A0A0D9S9M0, Actin, cytoplasmic 1, Chlorocebus sabaeus

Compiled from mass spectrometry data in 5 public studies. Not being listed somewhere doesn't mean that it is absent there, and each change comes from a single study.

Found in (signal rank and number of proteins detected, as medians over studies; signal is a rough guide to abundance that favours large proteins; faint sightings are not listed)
- COS-7 cells  rank 1 of 7900 (1 study)
- Vero E6 cells (Chlorocebus sabaeus with Severe acute respiratory syndrome coronavirus 2)  rank 66 of 2900 (4 studies, 2 to 2500)
- Vero E6 cells  rank 1400 of 5100 (2 studies, 180 to 2700)